Title: Bos taurus MYH1 – Myosin-1

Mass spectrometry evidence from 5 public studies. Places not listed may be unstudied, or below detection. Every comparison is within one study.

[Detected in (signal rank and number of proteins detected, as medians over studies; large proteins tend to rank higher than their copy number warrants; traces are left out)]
- skeletal muscle  rank 2 of 580 (2 studies, 1 to 3)
- longissimus thoracis muscle  rank 7 of 600 (1 study)
- milk (Bos mutus with Bos taurus)  rank 55 of 410 (1 study)
- milk  rank 82 of 410 (1 study)
- Brie cheese (microbial community with Bos taurus)  rank 670 of 1400 (1 study)